Proteins co-immunoprecipitated with HA-tagged RNase H2C in procyclic Trypanosoma brucei

Ribonuclease H2 resolves RNA-DNA hybrids and is made of a catalytic A subunit and two accessory subunits, B and C. Procyclic trypanosomes with an HA tag on the C subunit underwent anti-HA immunoprecipitation. Untagged wild-type cells served as the control. Protein identifiers follow the TREU927 reference genome.

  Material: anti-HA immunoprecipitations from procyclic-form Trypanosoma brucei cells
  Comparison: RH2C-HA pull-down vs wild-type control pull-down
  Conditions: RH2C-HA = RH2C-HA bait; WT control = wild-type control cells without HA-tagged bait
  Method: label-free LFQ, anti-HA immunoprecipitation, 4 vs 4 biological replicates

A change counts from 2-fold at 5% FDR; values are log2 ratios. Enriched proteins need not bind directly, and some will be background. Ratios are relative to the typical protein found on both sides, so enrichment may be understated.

Of 2491 proteins compared, 49 were enriched.

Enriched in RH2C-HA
  Tb927.10.5070 (ribonuclease H, putative); +8.9, 4/4 agree
  TB927.1.4220 (Ribonuclease H2 subunit B wHTH domain-containing protein); +7.8, 4/4 agree
  Tb927.6.5040 (ribosomal protein L15, putative); +2.6, 4/4 agree
  Tb927.10.190 (40S ribosomal protein S6, putative); +2.5, 4/4 agree
  Tb927.9.15360 (40S ribosomal protein S6, putative); +2.4, 4/4 agree
  Tb927.5.1610 (60S ribosomal protein L13a, putative); +2.4, 4/4 agree
  Tb927.9.2450 (electon transport protein SCO1/SCO2, putative); +2.0, 3/3 agree
  Tb927.9.5960 (succinate dehydrogenase, putative); +1.9, 4/4 agree
  Tb927.4.1860 (ribosomal protein S19, putative); +1.8, 4/4 agree
  Tb927.10.4880 (hypothetical protein, conserved); +1.5, 4/4 agree
  Tb927.11.9670 (glycine synthase, putative (GCVT1)); +1.5, 4/4 agree
  Tb927.11.16080 (hypothetical protein, conserved); +1.4, 4/4 agree
  Tb927.10.7090 (alternative oxidase (AOX)); +1.4, 4/4 agree
  Tb927.11.9910 (hypothetical protein, conserved); +1.4, 4/4 agree
  TB927.1.2210 (Nucleosome assembly protein); +1.4, 4/4 agree
  Tb927.10.15850 (peroxin 12 (PEX12)); +1.4, 4/4 agree
  Tb927.3.5050 (60S ribosomal protein L4); +1.4, 4/4 agree
  Tb927.6.640 (kinetoplastid-specific phospho-protein phosphatase, putative); +1.3, 4/4 agree
  Tb927.11.10770 (hypothetical protein, conserved); +1.3, 4/4 agree
  Tb927.11.9730 (60S ribosomal protein L34, putative); +1.3, 4/4 agree
  Tb927.11.15900 (60S ribosomal protein L27, putative); +1.2, 4/4 agree
  Tb927.4.3680 (protein phosphatase 2C, putative); +1.2, 4/4 agree
  Tb927.9.7830 (hypothetical protein, conserved); +1.2, 4/4 agree
  Tb927.10.9430 (phosphoribosylpyrophosphate synthetase, putative (PRS)); +1.2, 4/4 agree
  Tb927.5.2560 (hypothetical protein, conserved); +1.2, 4/4 agree
  Tb927.9.2390 (hypothetical protein, conserved); +1.2, 4/4 agree
  TB927.1.3170 (CHORD domain-containing protein); +1.2, 4/4 agree
  Tb927.10.13670 (serine/threonine protein phosphatase 5); +1.2, 4/4 agree
  Tb927.9.6170 (arginine kinase (AK)); +1.1, 4/4 agree
  Tb927.11.12040 (hypothetical protein, conserved); +1.1, 4/4 agree
  Tb927.8.4230 (hypothetical protein, conserved); +1.1, 4/4 agree
  Tb927.4.4070 (mevalonate kinase, putative); +1.1, 4/4 agree
  Tb927.11.13610 (hypothetical protein, conserved); +1.1, 4/4 agree
  Tb927.8.1340 (60S ribosomal protein L7a, putative); +1.1, 4/4 agree
  Tb927.9.9730 (hypothetical protein, conserved); +1.1, 4/4 agree
  Tb927.9.1960 (nitrilase, putative); +1.1, 4/4 agree
  Tb927.9.9840 (lipoic acid containing carrier protein, putative (GCVH)); +1.1, 4/4 agree
  Tb927.11.14460 (ADP-ribosylation factor GTPase activating protein 1, putative); +1.1, 4/4 agree
  Tb927.11.4200 (lectin, putative,mannose-specific lectin, putative); +1.1, 4/4 agree
  Tb927.9.3990 (ribosomal protein S7, putative); +1.1, 4/4 agree
  Tb927.9.8950 (CAAX prenyl protease 1, putative,metallo- peptidase, Clan M- Family M48); +1.1, 4/4 agree
  Tb927.9.11230 (calmodulin-like protein, putative,EF hand containing protein); +1.0, 4/4 agree
  Tb927.11.13140 (cytochrome oxidase subunit X (COXX)); +1.0, 4/4 agree
  Tb927.11.4300 (60S ribosomal protein L18, putative (RPL18)); +1.0, 4/4 agree
  Tb927.3.3320 (60S ribosomal protein L13, putative); +1.0, 4/4 agree
  Tb927.11.2280 (hypothetical protein, conserved); +1.0, 4/4 agree

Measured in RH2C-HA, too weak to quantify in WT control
  Tb927.11.4500 (hypothetical protein, conserved); 4/4 replicates
  Tb927.5.4440 (dynein light chain, putative); 4/4 replicates
  Tb927.5.2380 (hydrolase, alpha/beta fold family, putative); 4/4 replicates

The catalytic subunit RH2A and the B subunit are by far the most enriched proteins, which confirms that the complex was recovered intact. Most other enriched proteins rise only two- to six-fold. They include several ribosomal proteins and mitochondrial proteins such as succinate dehydrogenase, SCO1/SCO2 and alternative oxidase, and these are likely abundant background binders, not specific partners.